## ZMAT2 (Zinc finger matrin-type 2), Sus scrofa

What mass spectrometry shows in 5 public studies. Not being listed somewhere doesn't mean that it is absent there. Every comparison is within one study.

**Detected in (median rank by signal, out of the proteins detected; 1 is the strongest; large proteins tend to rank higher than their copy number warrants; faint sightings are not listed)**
  pancreatic ductal organoids [rank 3900 of 8300 (1 study)]
  endometrium [rank 3100 of 5100 (1 study)]
  granulosa cells [rank 3000 of 4300 (1 study)]
  left atrium [rank 3300 of 5200 (1 study)]
  liver [rank 3700 of 5600 (1 study)]
  right atrium [rank 3600 of 5200 (1 study)]